UDP-glucose 4-epimerase (galE) in Burkholderia cenocepacia [B4ECD8]

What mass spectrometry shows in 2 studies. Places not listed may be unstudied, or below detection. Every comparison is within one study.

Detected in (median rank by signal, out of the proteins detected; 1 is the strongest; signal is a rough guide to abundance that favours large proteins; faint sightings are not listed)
- cultured cells  #460 of 2200 (2 studies, 430 to 490)

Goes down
- OGC deletion vs wild type — Burkholderia cenocepacia K56-2 whole cells grown in LB — quantified only in Wild type (n=5)
- pglL and OGC double deletion vs wild type — Burkholderia cenocepacia K56-2 whole cells grown in LB — quantified only in Wild type (n=5)